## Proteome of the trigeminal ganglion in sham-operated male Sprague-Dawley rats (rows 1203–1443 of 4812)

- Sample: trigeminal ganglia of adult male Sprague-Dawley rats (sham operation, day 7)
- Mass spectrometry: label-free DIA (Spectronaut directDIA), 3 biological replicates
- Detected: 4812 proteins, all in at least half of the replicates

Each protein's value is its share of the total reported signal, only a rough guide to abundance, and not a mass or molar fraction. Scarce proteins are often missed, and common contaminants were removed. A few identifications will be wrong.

Rpl27 (Large ribosomal subunit protein eL27): 0.011%; Cldn19 (Claudin-19): 0.011%; Arf5 (ADP-ribosylation factor 5): 0.011%; Epn2 (Epsin 2): 0.011%; Ubxn1 (UBX domain-containing protein 1): 0.011%; Prepl (Prolyl endopeptidase-like): 0.011%; Rps11 (Small ribosomal subunit protein uS17): 0.011%; Fnbp1 (Formin-binding protein 1): 0.011%; Sord (Sorbitol dehydrogenase): 0.011%; Gart (Trifunctional purine biosynthetic protein adenosine-3): 0.011%; Ruvbl2 (RuvB-like helicase): 0.011%; Dusp3 (Dual specificity protein phosphatase): 0.011%; Nedd4 (E3 ubiquitin-protein ligase NEDD4): 0.011%; Pfkl (ATP-dependent 6-phosphofructokinase, liver type): 0.011%; Cnrip1 (CB1 cannabinoid receptor-interacting protein 1): 0.011%; Lancl2 (LanC-like protein 2): 0.011%; Clasp2 (Cytoplasmic linker associated protein 2): 0.011%; Flot2 (Flotillin-2): 0.011%; Ybx1 (Y-box-binding protein 1): 0.011%.
Sparc (SPARC): 0.011%; Osbpl1a (Oxysterol-binding protein-related protein 1): 0.011%; Psmd13 (26S proteasome non-ATPase regulatory subunit 13): 0.011%; Dcxr (L-xylulose reductase): 0.011%; Ppp2r5e (Serine/threonine-protein phosphatase 2A 56 kDa regulatory subunit): 0.011%; Eprs1 (Bifunctional glutamate/proline--tRNA ligase): 0.011%; Gm2a (Ganglioside GM2 activator): 0.011%; Rab5b (small monomeric GTPase): 0.011%; Vamp1 (Vesicle-associated membrane protein 1): 0.011%; Rpl5 (Large ribosomal subunit protein uL18): 0.011%; Set (Protein SET): 0.011%; Eif3j (Eukaryotic translation initiation factor 3 subunit J): 0.011%; Lrrc59 (Leucine-rich repeat-containing protein 59): 0.011%; Akr7a2 (Aflatoxin B1 aldehyde reductase member 2): 0.011%; Bckdha (2-oxoisovalerate dehydrogenase subunit alpha, mitochondrial): 0.011%; Ttyh1 (Protein tweety homolog 1): 0.011%; Tmx2 (Thioredoxin-related transmembrane protein 2): 0.011%; Trap1 (Heat shock protein 75 kDa, mitochondrial): 0.011%; Map7d2 (MAP7 domain-containing protein 2): 0.011%.
Tango2 (Transport and golgi organization 2 homolog): 0.011%; Zyx (Zyxin): 0.011%; Fkbp3 (peptidylprolyl isomerase): 0.011%; A0A8I6A5U2: 0.011%; Iars2 (Isoleucine--tRNA ligase, mitochondrial): 0.011%; Gphn (Gephyrin): 0.011%; Dbn1 (Drebrin): 0.011%; Myo1b (Unconventional myosin-Ib): 0.011%; Stx7 (Syntaxin-7): 0.011%; Rpl13 (Large ribosomal subunit protein eL13): 0.011%; Comtd1 (Catechol-O-methyltransferase domain containing 1): 0.011%; Gng3 (Guanine nucleotide-binding protein subunit gamma): 0.011%; Acaa1b/Acaa1a (3-ketoacyl-CoA thiolase B, peroxisomal): 0.011%; Psmc4 (26S proteasome regulatory subunit 6B): 0.011%; Rrbp1 (Ribosome-binding protein 1): 0.011%; Abhd12 (Lysophosphatidylserine lipase ABHD12): 0.011%; Rras (Ras-related protein R-Ras): 0.011%; Lars1 (Leucine--tRNA ligase, cytoplasmic): 0.011%; Dad1 (Dolichyl-diphosphooligosaccharide--protein glycosyltransferase subunit DAD1): 0.011%.
Psmd2 (26S proteasome non-ATPase regulatory subunit 2): 0.011%; Rtcb (RNA-splicing ligase RtcB homolog): 0.011%; Dym (Dymeclin): 0.011%; Josd2 (Josephin-1): 0.011%; Rpl19 (Large ribosomal subunit protein eL19): 0.011%; Cisd2 (CDGSH iron sulfur domain 2): 0.011%; Aacs (Acetoacetyl-CoA synthetase): 0.011%; Clu (Clusterin): 0.011%; Fis1 (Mitochondrial fission 1 protein): 0.011%; Rabggta (Geranylgeranyl transferase type-2 subunit alpha): 0.011%; Gprc5b (G protein-coupled receptor, class C, group 5, member B): 0.011%; Cast (Calpastatin): 0.011%; Arfip1 (ADP-ribosylation factor interacting protein 1): 0.011%; Hdlbp (Vigilin): 0.011%; Gss (Glutathione synthetase): 0.011%; Nebl (Lasp-2): 0.011%; Tpd52l2 (Tumor protein D54): 0.011%; Ctnnb1 (Catenin beta-1): 0.011%; Ewsr1 (RNA-binding protein EWS): 0.011%.
Srsf4 (Serine and arginine rich splicing factor 4): 0.011%; Git1 (ARF GTPase-activating protein GIT1): 0.011%; Ube3c (Ubiquitin-protein ligase E3C): 0.011%; Kctd12 (Potassium channel tetramerization domain containing 12): 0.011%; Aldh1a2 (Retinal dehydrogenase 2): 0.011%; Syngr1 (Synaptogyrin-1): 0.011%; Phyh (Phytanoyl-CoA dioxygenase, peroxisomal): 0.011%; Rsu1 (Ras suppressor protein 1): 0.011%; Ssr1 (Translocon-associated protein subunit alpha): 0.011%; Gna11 (Guanine nucleotide-binding protein subunit alpha-11): 0.011%; Hp1bp3 (Heterochromatin protein 1-binding protein 3): 0.011%; Gbe1 (1,4-alpha-glucan branching enzyme): 0.011%; Psmb6 (Proteasome subunit beta type-6): 0.01%; Rpl27a (Large ribosomal subunit protein uL15): 0.01%; Myadm (Myeloid-associated differentiation marker): 0.01%; Acaca (Acetyl-CoA carboxylase 1): 0.01%; Ass1 (Argininosuccinate synthase): 0.01%; Ptma (Prothymosin alpha): 0.01%; Farsb (Phenylalanine--tRNA ligase beta subunit): 0.01%.
Wdr44 (WD repeat-containing protein 44): 0.01%; Coasy (Bifunctional coenzyme A synthase): 0.01%; Rps6ka3 (non-specific serine/threonine protein kinase): 0.01%; Psap (Prosaposin): 0.01%; Myh11 (Myosin-10): 0.01%; Aimp1 (Aminoacyl tRNA synthetase complex-interacting multifunctional protein 1): 0.01%; Appl1 (Adaptor protein, phosphotyrosine interacting with PH domain and leucine zipper 1): 0.01%; Dlg1 (Disks large homolog 1): 0.01%; Capza1 (F-actin-capping protein subunit alpha-1): 0.01%; Gstt3 (Glutathione S-transferase, theta 3): 0.01%; Qars1 (Glutamine--tRNA ligase): 0.01%; Ndrg4 (Protein NDRG4): 0.01%; Nedd8 (Ubiquitin-like protein NEDD8): 0.01%; Acads (Short-chain specific acyl-CoA dehydrogenase, mitochondrial): 0.01%; Dst (Dystonin): 0.01%; Pacs2 (Phosphofurin acidic cluster sorting protein 2): 0.01%; Strn3 (Striatin-3): 0.01%; Uba6 (Ubiquitin-like modifier-activating enzyme 6): 0.01%; Fbn1 (Fibrillin-1): 0.01%.
P56571 (ES1 protein homolog, mitochondrial): 0.01%; Cops7a (COP9 signalosome subunit 7A): 0.01%; Cpt2 (Carnitine O-palmitoyltransferase 2, mitochondrial): 0.01%; Sec22b (Vesicle-trafficking protein SEC22b): 0.01%; Psmc3 (26S proteasome regulatory subunit 6A): 0.01%; Fdft1 (Squalene synthase): 0.01%; Csde1 (Cold shock domain-containing protein E1): 0.01%; Vps26b (VPS26 retromer complex component B): 0.01%; Gpd2 (Glycerol-3-phosphate dehydrogenase, mitochondrial): 0.01%; Tomm70 (Mitochondrial import receptor subunit TOM70): 0.01%; Prpf19 (Pre-mRNA-processing factor 19): 0.01%; Cdh2 (Cadherin-2): 0.01%; Kng2 (Kininogen 2): 0.01%; Nomo1 (Nodal modulator 1): 0.01%; Exoc4 (Exocyst complex component 4): 0.01%; Dlg2 (Disks large homolog 2): 0.01%; Mtch1 (Mitochondrial carrier homolog 1): 0.01%; Gla (Alpha-galactosidase): 0.01%; Cyfip1 (Cytoplasmic FMR1-interacting protein): 0.01%.
Psmf1 (Proteasome inhibitor PI31 subunit): 0.01%; Ap3d1 (AP-3 complex subunit delta-1): 0.01%; Myo18a (Myosin XVIIIa): 0.01%; Alpl (Alkaline phosphatase, tissue-nonspecific isozyme): 0.01%; Wasl (Actin nucleation-promoting factor WASL): 0.01%; Nampt (Nicotinamide phosphoribosyltransferase): 0.01%; Gc (Vitamin D-binding protein): 0.01%; Fkbp8 (Peptidyl-prolyl cis-trans isomerase FKBP8): 0.01%; Mydgf (Myeloid-derived growth factor): 0.01%; Sult4a1 (Sulfotransferase 4A1): 0.01%; Pdcd5 (Programmed cell death protein 5): 0.01%; Tpt1 (Translationally-controlled tumor protein): 0.01%; Itga7 (Integrin alpha-7): 0.01%; Rpl35a (Large ribosomal subunit protein eL33): 0.01%; Tns1 (Tensin 1): 0.0099%; Gspt1 (G1 to S phase transition 1): 0.0099%; Lzic (Protein LZIC): 0.0099%; Tspan8 (Tetraspanin): 0.0099%; Ipo7 (Importin 7): 0.0099%.
Adap1 (ArfGAP with dual PH domains 1): 0.0099%; Actr10 (Actin related protein 10): 0.0099%; Apoh (Beta-2-glycoprotein 1): 0.0099%; Ruvbl1 (RuvB-like 1): 0.0099%; Cdipt (CDP-diacylglycerol--inositol 3-phosphatidyltransferase): 0.0099%; Gsk3b (Glycogen synthase kinase-3 beta): 0.0099%; Ppp1cb (Serine/threonine-protein phosphatase PP1-beta catalytic subunit): 0.0099%; Pex5l (PEX5-related protein): 0.0099%; Gjc2 (Gap junction gamma-2 protein): 0.0099%; Syp (Synaptophysin): 0.0099%; Erp44 (Endoplasmic reticulum resident protein 44): 0.0099%; Nsdhl (Sterol-4-alpha-carboxylate 3-dehydrogenase, decarboxylating): 0.0099%; Smap1 (Small ArfGAP 1): 0.0099%; Psma2 (Proteasome subunit alpha type-2): 0.0099%; Atp2b1 (Plasma membrane calcium-transporting ATPase 1): 0.0098%; Sirpa (Tyrosine-protein phosphatase non-receptor type substrate 1): 0.0098%; Hp (Haptoglobin): 0.0098%; Rbbp7 (RB binding protein 4, chromatin remodeling factor): 0.0098%; Mccc2 (Methylcrotonoyl-CoA carboxylase beta chain, mitochondrial): 0.0098%.
Sfxn1 (Sidoreflexin): 0.0098%; Fn1 (Fibronectin): 0.0098%; Rpl32 (Large ribosomal subunit protein eL32): 0.0098%; Rps17 (Small ribosomal subunit protein eS17): 0.0098%; Eif4g1 (Eukaryotic translation initiation factor 4 gamma 1): 0.0098%; Dtd1 (D-aminoacyl-tRNA deacylase): 0.0098%; Tmem65 (Transmembrane protein 65): 0.0098%; Atat1 (Alpha-tubulin N-acetyltransferase 1): 0.0098%; D4A9Q5: 0.0098%; Rheb (GTP-binding protein Rheb): 0.0098%; Hnrnph3 (Heterogeneous nuclear ribonucleoprotein H3): 0.0098%; Rps20 (Small ribosomal subunit protein uS10): 0.0098%; Pcp4 (Calmodulin regulator protein PCP4): 0.0097%; Opa1 (Dynamin-like GTPase OPA1, mitochondrial): 0.0097%; Fundc2 (FUN14 domain-containing protein 2): 0.0097%; F1LRU1: 0.0097%; Ca1 (Carbonic anhydrase 1): 0.0097%; Snrnp200 (U5 small nuclear ribonucleoprotein 200 kDa helicase): 0.0097%; Lman2 (Lectin, mannose-binding 2): 0.0097%.
Dnajb1 (DnaJ heat shock protein family (Hsp40) member B1): 0.0096%; Drg2 (Developmentally-regulated GTP-binding protein 2): 0.0096%; Echs1 (Enoyl-CoA hydratase, mitochondrial): 0.0096%; Pitrm1 (Presequence protease, mitochondrial): 0.0096%; Snrpd3 (Small nuclear ribonucleoprotein Sm D3): 0.0096%; A0A8I6AVM8: 0.0096%; Arl1 (ADP-ribosylation factor-like protein 1): 0.0096%; Ctbp1 (C-terminal-binding protein 1): 0.0096%; Gmps (GMP synthase [glutamine-hydrolyzing]): 0.0096%; Calu (Calumenin): 0.0096%; Limch1 (LIM and calponin homology domains 1): 0.0096%; Agps (Alkyldihydroxyacetonephosphate synthase, peroxisomal): 0.0096%; Cald1 (Caldesmon 1): 0.0096%; Eif3h (Eukaryotic translation initiation factor 3 subunit H): 0.0096%; Hagh (Hydroxyacylglutathione hydrolase, mitochondrial): 0.0095%; Cntn2 (Contactin-2): 0.0095%; Rpl36l3 (60S ribosomal protein L36): 0.0095%; Tmed7 (Transmembrane emp24 domain-containing protein 7): 0.0095%; Ctsb (Cathepsin B): 0.0095%.
Ranbp1 (RAN binding protein 1): 0.0095%; Phf24 (PHD finger protein 24): 0.0095%; Nudt2 (Bis(5'-nucleosyl)-tetraphosphatase [asymmetrical]): 0.0095%; Mtdh (Protein LYRIC): 0.0095%; Gapvd1 (GTPase activating protein and VPS9 domains 1): 0.0095%; Coro7 (Coronin-7): 0.0095%; Pcyox1l (Pcyox1l protein): 0.0094%; Pfas (Phosphoribosylformylglycinamidine synthase): 0.0094%; Mien1 (Migration and invasion enhancer 1): 0.0094%; Itpr3 (Inositol 1,4,5-trisphosphate-gated calcium channel ITPR3): 0.0094%; Hspa1a/Hspa1b (Heat shock 70 kDa protein 1A): 0.0094%; Crkl (Crk-like protein): 0.0094%; Psmb2 (Proteasome subunit beta type-2): 0.0094%; Atox1 (Copper transport protein ATOX1): 0.0094%; Map7d1 (MAP7 domain containing 1): 0.0094%; Ube2v2 (Ubiquitin-conjugating enzyme E2 variant 2): 0.0094%; Psmb5 (Proteasome subunit beta type-5): 0.0094%; Erlin1 (Erlin): 0.0094%; Prtfdc1 (Hypoxanthine phosphoribosyltransferase): 0.0093%.
Sirt5 (NAD-dependent protein deacylase sirtuin-5, mitochondrial): 0.0093%; Kars1 (Lysine--tRNA ligase): 0.0093%; Dnaja3 (DnaJ homolog subfamily A member 3, mitochondrial): 0.0093%; Eps15 (Epidermal growth factor receptor pathway substrate 15): 0.0093%; Kif13b (Kinesin family member 13B): 0.0093%; Rpl3 (Large ribosomal subunit protein uL3): 0.0093%; Ufd1 (Ubiquitin recognition factor in ER-associated degradation protein 1): 0.0093%; Gjc3 (Gap junction protein): 0.0093%; Tpp2 (Tripeptidyl-peptidase 2): 0.0093%; Copz1 (Coatomer subunit zeta): 0.0093%; Stk24 (Serine/threonine-protein kinase 24): 0.0092%; A0A8I6AVY6: 0.0092%; Strn (Striatin): 0.0092%.